Alk, ALK tyrosine kinase receptor in Mus musculus

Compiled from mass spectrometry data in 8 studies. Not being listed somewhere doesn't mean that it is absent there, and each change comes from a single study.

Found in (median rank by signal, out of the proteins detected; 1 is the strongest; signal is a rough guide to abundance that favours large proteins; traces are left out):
• retina  #4400 of 7500 (2 studies, 3400 to 5400)
• primary neurons  #4900 of 9200 (1 study)
• brain  #5000 of 8300 (1 study)
• hippocampus  #4800 of 6800 (1 study)

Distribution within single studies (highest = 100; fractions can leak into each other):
• liver 100, kidney 8, brain 6

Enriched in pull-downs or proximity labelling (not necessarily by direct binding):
• biotinylated proteins captured from hippocampal CA1 pyramidal neurons of mice; PSD95 intrabody-TurboID vs control TurboID, wild-type mice, 1 month: 3.5-fold (n=4)
• biotinylated proteins captured from hippocampal CA1 pyramidal neurons of mice; PSD95 intrabody-TurboID vs control TurboID, AppNL-G-F mice, 1 month: quantified only in APP 1m PSD95 (n=4)
• biotinylated proteins captured from hippocampal CA1 pyramidal neurons of mice; PSD95 intrabody-TurboID vs control TurboID, wild-type mice, 6 months: quantified only in WT 6m PSD95 (n=4)
• biotinylated proteins captured from hippocampal CA1 pyramidal neurons of mice; PSD95 intrabody-TurboID vs control TurboID: 2.8-fold (n=4)

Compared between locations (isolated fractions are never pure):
• Mus musculus; cranial vs spinal motor neurons, both untreated at 0 h: 3.1-fold higher (n=2)
• Mus musculus; liver vs brain: 17-fold higher (n=2)
• mouse neural stem cells; nucleus vs cytosol: quantified only in cytosol (n=4)